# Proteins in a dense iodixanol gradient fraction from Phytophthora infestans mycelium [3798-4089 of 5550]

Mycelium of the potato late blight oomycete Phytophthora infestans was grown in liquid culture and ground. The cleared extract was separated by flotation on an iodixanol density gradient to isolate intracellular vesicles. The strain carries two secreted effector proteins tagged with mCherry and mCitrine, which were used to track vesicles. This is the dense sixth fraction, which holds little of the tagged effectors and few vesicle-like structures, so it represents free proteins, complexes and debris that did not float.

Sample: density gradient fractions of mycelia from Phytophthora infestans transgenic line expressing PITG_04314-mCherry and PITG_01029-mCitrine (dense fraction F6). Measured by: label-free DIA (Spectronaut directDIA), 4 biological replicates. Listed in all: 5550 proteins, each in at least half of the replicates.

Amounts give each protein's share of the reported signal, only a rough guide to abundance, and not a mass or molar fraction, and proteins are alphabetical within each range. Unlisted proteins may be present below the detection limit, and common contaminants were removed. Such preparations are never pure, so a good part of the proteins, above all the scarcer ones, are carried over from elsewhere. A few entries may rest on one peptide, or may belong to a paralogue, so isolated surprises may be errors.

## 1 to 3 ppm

| symbol | accession | protein |
| --- | --- | --- |
| PITG_00090 | transcript=PITG_00090-t26_1 | vacuolar sorting protein SNF8 |
| PITG_00110 | transcript=PITG_00110-t26_1 | cytochrome c1 heme lyase, putative |
| PITG_00232 | transcript=PITG_00232-t26_1 | conserved hypothetical protein |
| PITG_00352 | transcript=PITG_00352-t26_1 | pyruvate dehydrogenase kinase-like protein |
| PITG_00391 | transcript=PITG_00391-t26_1 | conserved hypothetical protein |
| PITG_00431 | transcript=PITG_00431-t26_1 | calcineurin-like phosphoesterase, putative |
| PITG_00530 | transcript=PITG_00530-t26_1 | conserved hypothetical protein |
| PITG_00714 | transcript=PITG_00714-t26_1 | ankyrin-like protein |
| PITG_00763 | transcript=PITG_00763-t26_1 | conserved hypothetical protein |
| PITG_00853 | transcript=PITG_00853-t26_1 | conserved hypothetical protein |
| PITG_00858 | transcript=PITG_00858-t26_1 | serine/threonine protein kinase |
| PITG_00878 | transcript=PITG_00878-t26_1 | 2OG-Fe(II) oxygenase superfamily protein |
| PITG_00973 | transcript=PITG_00973-t26_1 | conserved hypothetical protein |
| PITG_01047 | transcript=PITG_01047-t26_1 | conserved hypothetical protein |
| PITG_01058 | transcript=PITG_01058-t26_1 | conserved hypothetical protein |
| PITG_01164 | transcript=PITG_01164-t26_1 | glucan 1,3-beta-glucosidase, putative |
| PITG_01244 | transcript=PITG_01244-t26_1 | conserved hypothetical protein |
| PITG_01382 | transcript=PITG_01382-t26_1 | ubiquitin family protein, putative |
| PITG_01404 | transcript=PITG_01404-t26_1 | conserved hypothetical protein |
| PITG_01439 | transcript=PITG_01439-t26_1 | conserved hypothetical protein |
| PITG_01446 | transcript=PITG_01446-t26_1 | conserved hypothetical protein |
| PITG_01499 | transcript=PITG_01499-t26_1 | charged multivesicular body protein 5, putative |
| PITG_01510 | transcript=PITG_01510-t26_1 | conserved hypothetical protein |
| PITG_01551 | transcript=PITG_01551-t26_1 | conserved hypothetical protein |
| PITG_01588 | transcript=PITG_01588-t26_1 | conserved hypothetical protein |
| PITG_01621 | transcript=PITG_01621-t26_1 | conserved oligomeric Golgi complex subunit 5, putative |
| PITG_01648 | transcript=PITG_01648-t26_1 | conserved hypothetical protein |
| PITG_01743 | transcript=PITG_01743-t26_1 | conserved hypothetical protein |
| PITG_01818 | transcript=PITG_01818-t26_1 | homeodomain transcription factor, putative |
| PITG_01825 | transcript=PITG_01825-t26_1 | conserved hypothetical protein |
| PITG_01981 | transcript=PITG_01981-t26_1 | conserved hypothetical protein |
| PITG_02109 | transcript=PITG_02109-t26_1 | conserved hypothetical protein |
| PITG_02242 | transcript=PITG_02242-t26_1 | conserved hypothetical protein |
| PITG_02273 | transcript=PITG_02273-t26_1 | conserved hypothetical protein |
| PITG_02391 | transcript=PITG_02391-t26_1 | conserved hypothetical protein |
| PITG_02424 | transcript=PITG_02424-t26_1 | aldo/keto reductase family |
| PITG_02431 | transcript=PITG_02431-t26_1 | diphthamide biosynthesis protein, putative |
| PITG_02531 | transcript=PITG_02531-t26_1 | conserved hypothetical protein |
| PITG_02545 | transcript=PITG_02545-t26_1 | pectinesterase, putative |
| PITG_02577 | transcript=PITG_02577-t26_1 | conserved hypothetical protein |
| PITG_02597 | transcript=PITG_02597-t26_1 | DnaJ subfamily B protein |
| PITG_02623 | transcript=PITG_02623-t26_1 | aspartyl protease family A01B, putative |
| PITG_02734 | transcript=PITG_02734-t26_1 | conserved hypothetical protein |
| PITG_02821 | transcript=PITG_02821-t26_1 | vacuolar-processing enzyme, putative |
| PITG_02846 | transcript=PITG_02846-t26_1 | para-hydroxybenzoate-polyprenyltransferase, putative |
| PITG_02885 | transcript=PITG_02885-t26_1 | conserved hypothetical protein |
| PITG_02909 | transcript=PITG_02909-t26_1 | carbohydrate-binding protein, putative |
| PITG_02920 | transcript=PITG_02920-t26_1 | conserved hypothetical protein |
| PITG_02923 | transcript=PITG_02923-t26_1 | conserved hypothetical protein |
| PITG_02945 | transcript=PITG_02945-t26_1 | conserved hypothetical protein |
| PITG_02973 | transcript=PITG_02973-t26_1 | delta-1-pyrroline-5-carboxylate synthetase, putative |
| PITG_03078 | transcript=PITG_03078-t26_1 | triosephosphate isomerase |
| PITG_03094 | transcript=PITG_03094-t26_1 | conserved hypothetical protein |
| PITG_03394 | transcript=PITG_03394-t26_1 | conserved hypothetical protein |
| PITG_03397 | transcript=PITG_03397-t26_1 | conserved hypothetical protein |
| PITG_03400 | transcript=PITG_03400-t26_1 | crinkler (CRN) family protein, putative |
| PITG_03405 | transcript=PITG_03405-t26_1 | conserved hypothetical protein |
| PITG_03457 | transcript=PITG_03457-t26_1 | conserved hypothetical protein |
| PITG_03559 | transcript=PITG_03559-t26_1 | conserved hypothetical protein |
| PITG_03616 | transcript=PITG_03616-t26_1 | conserved hypothetical protein |
| PITG_03617 | transcript=PITG_03617-t26_1 | protein kinase |
| PITG_03771 | transcript=PITG_03771-t26_1 | conserved hypothetical protein |
| PITG_03932 | transcript=PITG_03932-t26_1 | conserved hypothetical protein |
| PITG_03944 | transcript=PITG_03944-t26_1 | conserved hypothetical protein |
| PITG_03947 | transcript=PITG_03947-t26_1 | conserved hypothetical protein |
| PITG_04105 | transcript=PITG_04105-t26_1 | conserved hypothetical protein |
| PITG_04225 | transcript=PITG_04225-t26_1 | geranylgeranyl transferase type-2 subunit alpha, putative |
| PITG_04378 | transcript=PITG_04378-t26_1 | elicitin-like protein |
| PITG_04380 | transcript=PITG_04380-t26_1 | hypothetical protein |
| PITG_04441 | transcript=PITG_04441-t26_1 | 3-isopropylmalate dehydrogenase |
| PITG_04485 | transcript=PITG_04485-t26_1 | conserved hypothetical protein |
| PITG_04491 | transcript=PITG_04491-t26_1 | conserved hypothetical protein |
| PITG_04497 | transcript=PITG_04497-t26_1 | conserved hypothetical protein |
| PITG_04512 | transcript=PITG_04512-t26_1 | conserved hypothetical protein |
| PITG_04618 | transcript=PITG_04618-t26_1 | trimethyllysine dioxygenase, putative |
| PITG_04624 | transcript=PITG_04624-t26_1 | conserved hypothetical protein |
| PITG_04699 | transcript=PITG_04699-t26_1 | conserved hypothetical protein |
| PITG_04719 | transcript=PITG_04719-t26_1 | trafficking protein particle complex subunit 2-like protein |
| PITG_04822 | transcript=PITG_04822-t26_1 | inositol polyphosphate multikinase, putative |
| PITG_04834 | transcript=PITG_04834-t26_1 | conserved hypothetical protein |
| PITG_04931 | transcript=PITG_04931-t26_1 | conserved hypothetical protein |
| PITG_04936 | transcript=PITG_04936-t26_1 | conserved hypothetical protein |
| PITG_04942 | transcript=PITG_04942-t26_1 | conserved hypothetical protein |
| PITG_05185 | transcript=PITG_05185-t26_1 | conserved hypothetical protein |
| PITG_05376 | transcript=PITG_05376-t26_1 | mitogen-activated protein kinase organizer, putative |
| PITG_05380 | transcript=PITG_05380-t26_1 | maleylacetoacetate isomerase |
| PITG_05461 | transcript=PITG_05461-t26_1 | mitotic spindle assembly checkpoint protein MAD1, putative |
| PITG_05610 | transcript=PITG_05610-t26_1 | conserved hypothetical protein |
| PITG_05658 | transcript=PITG_05658-t26_1 | conserved hypothetical protein |
| PITG_05731 | transcript=PITG_05731-t26_1 | origin recognition complex subunit, putative |
| PITG_05941 | transcript=PITG_05941-t26_1 | conserved hypothetical protein |
| PITG_05955 | transcript=PITG_05955-t26_1 | serine protease family S09X, putative |
| PITG_06025 | transcript=PITG_06025-t26_1 | conserved hypothetical protein |
| PITG_06173 | transcript=PITG_06173-t26_1 | conserved hypothetical protein |
| PITG_06185 | transcript=PITG_06185-t26_1 | ADP-ribosylation factor 2 |
| PITG_06232 | transcript=PITG_06232-t26_1 | hypothetical protein |
| PITG_06240 | transcript=PITG_06240-t26_1 | conserved hypothetical protein |
| PITG_06247 | transcript=PITG_06247-t26_1 | conserved hypothetical protein |
| PITG_06409 | transcript=PITG_06409-t26_1 | conserved hypothetical protein |
| PITG_06673 | transcript=PITG_06673-t26_1 | Major Facilitator Superfamily (MFS) |
| PITG_06802 | transcript=PITG_06802-t26_1 | conserved hypothetical protein |
| PITG_06830 | transcript=PITG_06830-t26_1 | ubiquitin-conjugating enzyme E2, putative |
| PITG_06910 | transcript=PITG_06910-t26_1 | Mitochondrial Carrier (MC) Family |
| PITG_06976 | transcript=PITG_06976-t26_1 | conserved hypothetical protein |
| PITG_07080 | transcript=PITG_07080-t26_1 | conserved hypothetical protein |
| PITG_07083 | transcript=PITG_07083-t26_1 | ubiquitin thioesterase OTU1-like protein |
| PITG_07100 | transcript=PITG_07100-t26_1 | conserved hypothetical protein |
| PITG_07109 | transcript=PITG_07109-t26_1 | conserved hypothetical protein |
| PITG_07141 | transcript=PITG_07141-t26_1 | methionyl-tRNA synthetase, putative |
| PITG_07156 | transcript=PITG_07156-t26_1 | serine protease family S10, putative |
| PITG_07233 | transcript=PITG_07233-t26_1 | GPI inositol-deacylase, putative |
| PITG_07327 | transcript=PITG_07327-t26_1 | H/ACA ribonucleoprotein complex non-core subunit NAF1, putative |
| PITG_07347 | transcript=PITG_07347-t26_1 | conserved hypothetical protein |
| PITG_07381 | transcript=PITG_07381-t26_1 | conserved hypothetical protein |
| PITG_07582 | transcript=PITG_07582-t26_1 | conserved hypothetical protein |
| PITG_07628 | transcript=PITG_07628-t26_1 | tubulin-specific chaperone E, putative |
| PITG_07650 | transcript=PITG_07650-t26_1 | conserved hypothetical protein |
| PITG_08036 | transcript=PITG_08036-t26_1 | conserved hypothetical protein |
| PITG_08056 | transcript=PITG_08056-t26_1 | carbohydrate esterase, putative |
| PITG_08082 | transcript=PITG_08082-t26_1 | cytochrome b5 |
| PITG_08333 | transcript=PITG_08333-t26_1 | conserved hypothetical protein |
| PITG_08408 | transcript=PITG_08408-t26_1 | conserved hypothetical protein |
| PITG_08461 | transcript=PITG_08461-t26_1 | conserved hypothetical protein |
| PITG_08684 | transcript=PITG_08684-t26_1 | conserved hypothetical protein |
| PITG_08736 | transcript=PITG_08736-t26_1 | conserved hypothetical protein |
| PITG_08751 | transcript=PITG_08751-t26_1 | protein phosphatase 2C, putative |
| PITG_08754 | transcript=PITG_08754-t26_1 | conserved hypothetical protein |
| PITG_08762 | transcript=PITG_08762-t26_1 | conserved hypothetical protein |
| PITG_09384 | transcript=PITG_09384-t26_1 | aquaporin, putative |
| PITG_09423 | transcript=PITG_09423-t26_1 | conserved hypothetical protein |
| PITG_09462 | transcript=PITG_09462-t26_1 | conserved hypothetical protein |
| PITG_09671 | transcript=PITG_09671-t26_1 | receptor-type tyrosine-protein phosphatase, putative |
| PITG_09770 | transcript=PITG_09770-t26_1 | conserved hypothetical protein |
| PITG_09784 | transcript=PITG_09784-t26_1 | conserved hypothetical protein |
| PITG_09816 | transcript=PITG_09816-t26_1 | conserved hypothetical protein |
| PITG_09818 | transcript=PITG_09818-t26_1 | conserved hypothetical protein |
| PITG_09849 | transcript=PITG_09849-t26_1 | conserved hypothetical protein |
| PITG_09977 | transcript=PITG_09977-t26_1 | conserved hypothetical protein |
| PITG_10027 | transcript=PITG_10027-t26_1 | alpha-N-acetylglucosaminidase (NAGLU), putative |
| PITG_10105 | transcript=PITG_10105-t26_1 | exportin-T, putative |
| PITG_10173 | transcript=PITG_10173-t26_1 | NADPH-cytochrome P450 reductase, putative |
| PITG_10447 | transcript=PITG_10447-t26_1 | mitogen-activated protein kinase, putative |
| PITG_10471 | transcript=PITG_10471-t26_1 | conserved hypothetical protein |
| PITG_10492 | transcript=PITG_10492-t26_1 | lactation elevated protein 1 |
| PITG_10519 | transcript=PITG_10519-t26_1 | pantoate beta-alanine ligase, putative |
| PITG_10543 | transcript=PITG_10543-t26_1 | conserved hypothetical protein |
| PITG_10564 | transcript=PITG_10564-t26_1 | conserved hypothetical protein |
| PITG_10594 | transcript=PITG_10594-t26_1 | conserved hypothetical protein |
| PITG_10595 | transcript=PITG_10595-t26_1 | delta-1-pyrroline-5-carboxylate reductase, putative |
| PITG_10649 | transcript=PITG_10649-t26_1 | conserved hypothetical protein |
| PITG_10794 | transcript=PITG_10794-t26_1 | conserved oligomeric Golgi complex subunit 6, putative |
| PITG_10806 | transcript=PITG_10806-t26_1 | conserved hypothetical protein |
| PITG_10815 | transcript=PITG_10815-t26_1 | conserved hypothetical protein |
| PITG_10864 | transcript=PITG_10864-t26_1 | conserved hypothetical protein |
| PITG_11088 | transcript=PITG_11088-t26_1 | conserved hypothetical protein |
| PITG_11323 | transcript=PITG_11323-t26_1 | conserved hypothetical protein |
| PITG_11466 | transcript=PITG_11466-t26_1 | tubby-like protein |
| PITG_11525 | transcript=PITG_11525-t26_1 | serine protease family S10, putative |
| PITG_11650 | transcript=PITG_11650-t26_1 | conserved hypothetical protein |
| PITG_11768 | transcript=PITG_11768-t26_1 | conserved hypothetical protein |
| PITG_11799 | transcript=PITG_11799-t26_1 | conserved hypothetical protein |
| PITG_11813 | transcript=PITG_11813-t26_1 | conserved hypothetical protein |
| PITG_11855 | transcript=PITG_11855-t26_1 | C2 domain-containing protein, putative |
| PITG_11963 | transcript=PITG_11963-t26_1 | ATP-binding Cassette (ABC) Superfamily |
| PITG_11993 | transcript=PITG_11993-t26_1 | glycoside hydrolase, putative |
| PITG_12056 | transcript=PITG_12056-t26_1 | conserved hypothetical protein |
| PITG_12106 | transcript=PITG_12106-t26_1 | CDP-alcohol phosphatidyltransferase, putative |
| PITG_12128 | transcript=PITG_12128-t26_1 | F-box protein, putative |
| PITG_12139 | transcript=PITG_12139-t26_1 | conserved hypothetical protein |
| PITG_12156 | transcript=PITG_12156-t26_1 | Annexin (Annexin) Family |
| PITG_12166 | transcript=PITG_12166-t26_1 | twinkle protein, putative |
| PITG_12174 | transcript=PITG_12174-t26_1 | conserved hypothetical protein |
| PITG_12178 | transcript=PITG_12178-t26_1 | conserved hypothetical protein |
| PITG_12181 | transcript=PITG_12181-t26_1 | GPI transamidase component, putative |
| PITG_12358 | transcript=PITG_12358-t26_1 | conserved hypothetical protein |
| PITG_12478 | transcript=PITG_12478-t26_1 | conserved hypothetical protein |
| PITG_12574 | transcript=PITG_12574-t26_1 | Rab2 family GTPase, putative |
| PITG_12580 | transcript=PITG_12580-t26_1 | conserved hypothetical protein |
| PITG_12612 | transcript=PITG_12612-t26_1 | Crinkler (CRN) family protein |
| PITG_12810 | transcript=PITG_12810-t26_1 | conserved hypothetical protein |
| PITG_12837 | transcript=PITG_12837-t26_1 | N-carbamoylputrescine amidase |
| PITG_12878 | transcript=PITG_12878-t26_1 | hypothetical protein |
| PITG_12886 | transcript=PITG_12886-t26_1 | conserved hypothetical protein |
| PITG_12915 | transcript=PITG_12915-t26_1 | sorting nexin, putative |
| PITG_13043 | transcript=PITG_13043-t26_1 | conserved hypothetical protein |
| PITG_13166 | transcript=PITG_13166-t26_1 | conserved hypothetical protein |
| PITG_13286 | transcript=PITG_13286-t26_1 | conserved hypothetical protein |
| PITG_13423 | transcript=PITG_13423-t26_1 | conserved hypothetical protein |
| PITG_13443 | transcript=PITG_13443-t26_1 | regulator of chromosome condensation (RCC1)-like protein |
| PITG_13622 | transcript=PITG_13622-t26_1 | conserved hypothetical protein |
| PITG_13686 | transcript=PITG_13686-t26_1 | Sulfate Permease (SulP) Family |
| PITG_13722 | transcript=PITG_13722-t26_1 | conserved hypothetical protein |
| PITG_13893 | transcript=PITG_13893-t26_1 | conserved hypothetical protein |
| PITG_13912 | transcript=PITG_13912-t26_1 | conserved hypothetical protein |
| PITG_13976 | transcript=PITG_13976-t26_1 | DEAD/DEAH box RNA helicase, putative |
| PITG_13986 | transcript=PITG_13986-t26_1 | trafficking protein particle complex subunit 3 |
| PITG_13988 | transcript=PITG_13988-t26_1 | conserved hypothetical protein |
| PITG_14109 | transcript=PITG_14109-t26_1 | conserved hypothetical protein |
| PITG_14216 | transcript=PITG_14216-t26_1 | methylthioribose-1-phosphate isomerase, putative |
| PITG_14272 | transcript=PITG_14272-t26_1 | hypothetical protein |
| PITG_14381 | transcript=PITG_14381-t26_1 | conserved hypothetical protein |
| PITG_14389 | transcript=PITG_14389-t26_1 | conserved hypothetical protein |
| PITG_14398 | transcript=PITG_14398-t26_1 | vacuolar amino acid transporter, putative |
| PITG_14455 | transcript=PITG_14455-t26_1 | Cation Diffusion Facilitator (CDF) Family |
| PITG_14571 | transcript=PITG_14571-t26_1 | conserved hypothetical protein |
| PITG_14574 | transcript=PITG_14574-t26_1 | conserved hypothetical protein |
| PITG_14583 | transcript=PITG_14583-t26_1 | conserved hypothetical protein |
| PITG_14590 | transcript=PITG_14590-t26_1 | conserved hypothetical protein |
| PITG_14723 | transcript=PITG_14723-t26_1 | conserved hypothetical protein |
| PITG_14783 | transcript=PITG_14783-t26_1 | secreted RxLR effector peptide protein, putative |
| PITG_14884 | transcript=PITG_14884-t26_1 | secreted RxLR effector peptide protein, putative |
| PITG_14885 | transcript=PITG_14885-t26_1 | DNA-directed RNA polymerase II 19 kDa polypeptide |
| PITG_14903 | transcript=PITG_14903-t26_1 | conserved hypothetical protein |
| PITG_14944 | transcript=PITG_14944-t26_1 | conserved hypothetical protein |
| PITG_14954 | transcript=PITG_14954-t26_1 | secreted RxLR effector peptide protein, putative |
| PITG_14966 | transcript=PITG_14966-t26_1 | CDP-diacylglycerol-glycerol-3-phosphate 3-phosphatidyltransferase, putative |
| PITG_15052 | transcript=PITG_15052-t26_1 | conserved hypothetical protein |
| PITG_15053 | transcript=PITG_15053-t26_1 | DNA replication licensing factor MCM6, putative |
| PITG_15142 | transcript=PITG_15142-t26_1 | secreted RxLR effector peptide protein, putative |
| PITG_15153 | transcript=PITG_15153-t26_1 | conserved hypothetical protein |
| PITG_15278 | transcript=PITG_15278-t26_1 | secreted RxLR effector peptide protein, putative |
| PITG_15375 | transcript=PITG_15375-t26_1 | conserved hypothetical protein |
| PITG_15391 | transcript=PITG_15391-t26_1 | conserved hypothetical protein |
| PITG_15630 | transcript=PITG_15630-t26_1 | conserved hypothetical protein |
| PITG_15655 | transcript=PITG_15655-t26_1 | conserved hypothetical protein |
| PITG_15660 | transcript=PITG_15660-t26_1 | mitochondrial carnitine/acylcarnitine carrier protein, putative |
| PITG_15673 | transcript=PITG_15673-t26_1 | conserved hypothetical protein |
| PITG_15830 | transcript=PITG_15830-t26_1 | conserved hypothetical protein |
| PITG_15955 | transcript=PITG_15955-t26_1 | epoxide hydrolase, putative |
| PITG_16013 | transcript=PITG_16013-t26_1 | conserved hypothetical protein |
| PITG_16044 | transcript=PITG_16044-t26_1 | CRN domain-containing protein-containing protein |
| PITG_16079 | transcript=PITG_16079-t26_1 | conserved hypothetical protein |
| PITG_16226 | transcript=PITG_16226-t26_1 | conserved hypothetical protein |
| PITG_16272 | transcript=PITG_16272-t26_1 | M96 mating-specific protein family |
| PITG_16357 | transcript=PITG_16357-t26_1 | conserved hypothetical protein |
| PITG_16386 | transcript=PITG_16386-t26_1 | BolA-like protein |
| PITG_16500 | transcript=PITG_16500-t26_1 | cytochrome P450, putative |
| PITG_16528 | transcript=PITG_16528-t26_1 | hsp70-like protein |
| PITG_16660 | transcript=PITG_16660-t26_1 | conserved hypothetical protein |
| PITG_16863 | transcript=PITG_16863-t26_1 | conserved hypothetical protein |
| PITG_16925 | transcript=PITG_16925-t26_1 | hypothetical protein |
| PITG_16953 | transcript=PITG_16953-t26_1 | transglutaminase elicitor, putative |
| PITG_16978 | transcript=PITG_16978-t26_1 | crossover junction endonuclease MUS81-like protein |
| PITG_17092 | transcript=PITG_17092-t26_1 | protein arginine N-methyltransferase 1 |
| PITG_17137 | transcript=PITG_17137-t26_1 | conserved hypothetical protein |
| PITG_17166 | transcript=PITG_17166-t26_1 | conserved hypothetical protein |
| PITG_17260 | transcript=PITG_17260-t26_1 | conserved hypothetical protein |
| PITG_17405 | transcript=PITG_17405-t26_1 | conserved hypothetical protein |
| PITG_17461 | transcript=PITG_17461-t26_1 | Rab11 family GTPase, putative |
| PITG_17568 | transcript=PITG_17568-t26_1 | conserved hypothetical protein |
| PITG_17596 | transcript=PITG_17596-t26_1 | conserved hypothetical protein |
| PITG_17601 | transcript=PITG_17601-t26_1 | conserved hypothetical protein |
| PITG_17853 | transcript=PITG_17853-t26_1 | conserved hypothetical protein |
| PITG_17985 | transcript=PITG_17985-t26_1 | conserved hypothetical protein |
| PITG_18005 | transcript=PITG_18005-t26_1 | conserved hypothetical protein |
| PITG_18076 | transcript=PITG_18076-t26_1 | phosphoglycerate mutase family |
| PITG_18080 | transcript=PITG_18080-t26_1 | phosphoglycerate mutase |
| PITG_18095 | transcript=PITG_18095-t26_1 | transmembrane protein, putative |
| PITG_18102 | transcript=PITG_18102-t26_1 | conserved hypothetical protein |
| PITG_18129 | transcript=PITG_18129-t26_1 | cyclin-Y-like protein |
| PITG_18161 | transcript=PITG_18161-t26_1 | conserved hypothetical protein |
| PITG_18167 | transcript=PITG_18167-t26_1 | conserved hypothetical protein |
| PITG_18250 | transcript=PITG_18250-t26_1 | conserved hypothetical protein |
| PITG_18306 | transcript=PITG_18306-t26_1 | conserved hypothetical protein |
| PITG_18329 | transcript=PITG_18329-t26_1 | conserved hypothetical protein |
| PITG_18384 | transcript=PITG_18384-t26_1 | conserved hypothetical protein |
| PITG_18541 | transcript=PITG_18541-t26_1 | conserved hypothetical protein |
| PITG_18542 | transcript=PITG_18542-t26_1 | conserved hypothetical protein |
| PITG_18716 | transcript=PITG_18716-t26_1 | DNA repair and recombination protein RAD26 |
| PITG_19122 | transcript=PITG_19122-t26_1 | conserved hypothetical protein |
| PITG_19268 | transcript=PITG_19268-t26_1 | conserved hypothetical protein |
| PITG_19459 | transcript=PITG_19459-t26_1 | protein kinase |
| PITG_19487 | transcript=PITG_19487-t26_1 | conserved hypothetical protein |
| PITG_19550 | transcript=PITG_19550-t26_1 | phosphatidylserine decarboxylase, putative |
| PITG_19604 | transcript=PITG_19604-t26_1 | elicitin-like protein |
| PITG_19606 | transcript=PITG_19606-t26_1 | conserved hypothetical protein |
| PITG_19607 | transcript=PITG_19607-t26_1 | histone arginine demethylase, putative |
| PITG_19769 | transcript=PITG_19769-t26_1 | conserved hypothetical protein |
| PITG_19840 | transcript=PITG_19840-t26_1 | conserved hypothetical protein |
| PITG_19855 | transcript=PITG_19855-t26_1 | hypothetical protein |
| PITG_19880 | transcript=PITG_19880-t26_1 | hypothetical protein |
| PITG_20034 | transcript=PITG_20034-t26_1 | methyltransferase domain-containing protein, putative |
| PITG_20158 | transcript=PITG_20158-t26_1 | conserved hypothetical protein |
| PITG_20266 | transcript=PITG_20266-t26_1 | proteasome assembly chaperone, putative |
| PITG_20347 | transcript=PITG_20347-t26_1 | Drug/Metabolite Transporter (DMT) Superfamily |
| PITG_20507 | transcript=PITG_20507-t26_1 | conserved hypothetical protein |
| PITG_20742 | transcript=PITG_20742-t26_1 | conserved hypothetical protein |
| PITG_20801 | transcript=PITG_20801-t26_1 | conserved hypothetical protein |
| PITG_20838 | transcript=PITG_20838-t26_1 | conserved hypothetical protein |
| PITG_21643 | transcript=PITG_21643-t26_1 | vacuolar protein sorting-associated protein 29 |
| PITG_22154 | transcript=PITG_22154-t26_1 | crinkler (CRN) family protein, putative |
| PITG_23158 | transcript=PITG_23158-t26_1 | isocitrate dehydrogenase, putative |